Sus scrofa eukaryotic translation initiation factor 3 subunit E (XP_020944686.1)

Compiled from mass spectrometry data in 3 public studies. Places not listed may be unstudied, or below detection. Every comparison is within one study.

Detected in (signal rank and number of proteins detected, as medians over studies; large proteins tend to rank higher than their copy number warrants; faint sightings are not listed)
muscle satellite cells: no. 660 of 2700 (1 study)
skeletal muscle (thigh): no. 960 of 1700 (1 study)
skeletal muscle (upper arm): no. 960 of 1600 (1 study)
skeletal muscle: no. 1100 of 1800 (2 studies, 950 to 1300)
heart: no. 1100 of 1700 (1 study)